**Dmel\CG4653 Peptidase S1 domain-containing protein in Drosophila melanogaster**

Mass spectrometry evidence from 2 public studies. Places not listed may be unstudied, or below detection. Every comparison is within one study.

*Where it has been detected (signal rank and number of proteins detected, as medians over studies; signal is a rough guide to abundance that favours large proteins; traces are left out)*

  prepupa [no. 4700 of 6900 (1 study)]

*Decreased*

  dissected guts of adult male Drosophila melanogaster | P. entomophila infection (6 h) vs uninfected | 2.8-fold (n=5)
  dissected guts of adult male Drosophila melanogaster | P. entomophila infection (16 h) vs uninfected | 5.7-fold (n=5)
  dissected guts of adult female Drosophila melanogaster | P. entomophila infection (16 h) vs uninfected | 7.7-fold (n=5)